Prr15l – Proline-rich protein 15-like protein, Mus musculus [Q8JZM2]

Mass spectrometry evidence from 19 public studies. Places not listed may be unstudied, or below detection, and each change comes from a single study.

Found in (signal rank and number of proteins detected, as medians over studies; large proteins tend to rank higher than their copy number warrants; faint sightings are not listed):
* pancreatic cancer organoids  #1200 of 5100 (1 study)
* renal proximal tubule cells  #1200 of 2000 (1 study)
* cecum  #2100 of 4200 (1 study)
* intestine  #3500 of 7800 (2 studies, 3400 to 3500)
* pancreas  #3300 of 7000 (3 studies, 260 to 4600)
* distal colon  #3800 of 6000 (1 study)
* proximal colon  #3900 of 5900 (1 study)
* lung  #4300 of 7300 (4 studies, 450 to 6600)
* ileum  #4000 of 6100 (1 study)
* colon epithelial cells  #4700 of 7300 (2 studies, 4300 to 5100)

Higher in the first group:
* duodenum of adult MCPT5WT x ST2f/f littermate control mice; Hpb infection (day 14) vs naive, in control mice: 1.9× (n=4)
* kidney of C57BL/6J mice; 4 weeks vs 1 week of age: 2.3× (n=10)

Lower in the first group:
* EpCAM+ colonic epithelial cells sorted from distal colon of C57BL/6 mice; wild-type C. rodentium-attached cells (6 dpi) vs uninfected: 2.6× (n=3)
* EpCAM+ colonic epithelial cells sorted from distal colon of C57BL/6 mice; CRM12 C. rodentium-attached cells (6 dpi) vs uninfected: 2.2× (n=3)
* distal colon of mice; treated vs untreated: 1.6× (n=8)
* intestinal epithelial cells isolated from the colon of mice; wild-type Citrobacter rodentium infection vs uninfected: 1.5× (n=2)
* proximal colon of mice; treated vs untreated: 1.5× (n=8)

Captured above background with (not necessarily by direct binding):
* streptavidin pull-downs from biotin-labelled mouse IMCD3 cells; cilia-targeted BioID2 vs BioID2 alone, both wild type: quantified only in cilia-BioID2 WT (n=6, technical repeats)

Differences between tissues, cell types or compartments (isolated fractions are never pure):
* Mus musculus nuclear extract; kidney vs liver, ZT4: quantified only in Kidney ZT4 (n=3)
* Mus musculus nuclear extract; kidney vs liver, ZT7: quantified only in Kidney ZT7 (n=3)
* Mus musculus nuclear extract; kidney vs liver, ZT10: quantified only in Kidney ZT10 (n=3)
* Mus musculus nuclear extract; lung vs liver, ZT7: quantified only in Lung ZT7 (n=3)
* Mus musculus nuclear extract; lung vs liver, ZT10: quantified only in Lung ZT10 (n=3)